Gallus gallus Hydrolase_4 domain-containing protein (MGLL)

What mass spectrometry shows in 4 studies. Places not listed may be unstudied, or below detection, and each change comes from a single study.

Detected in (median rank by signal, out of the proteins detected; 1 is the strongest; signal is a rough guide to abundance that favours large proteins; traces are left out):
liver — rank 1400 of 5300 (1 study)
bursa of Fabricius (Gallus gallus with Reticuloendotheliosis virus) — rank 2300 of 5600 (1 study)
brain — rank 4100 of 6300 (1 study)

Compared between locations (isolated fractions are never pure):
migrasomes (collagen) vs cell body — Gallus gallus embryo cells — 1.6x lower (n=3)
migrasomes (trypsin) vs cell body — Gallus gallus embryo cells — 1.8x lower (n=2)